Paxillin homolog 1 (pxl-1) in Caenorhabditis elegans [Q09476]

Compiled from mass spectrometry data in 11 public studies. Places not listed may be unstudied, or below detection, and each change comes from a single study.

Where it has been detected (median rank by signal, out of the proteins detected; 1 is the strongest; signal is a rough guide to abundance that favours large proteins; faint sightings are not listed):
  whole animal  #2100 of 5200 (2 studies, 1300 to 3000)
  whole organism  #2200 of 5100 (3 studies, 1800 to 2500)
  young adult  #2300 of 4900 (1 study)
  L4 larva  #3000 of 6000 (1 study)
  whole body  #2800 of 5100 (5 studies, 2500 to 3400)

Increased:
  whole adult C. elegans worms | day 5 vs day 1 of adulthood, wild type | 1.9x (n=4)
  whole adult C. elegans worms | day 15 vs day 1 of adulthood, wild type | 1.9x (n=4)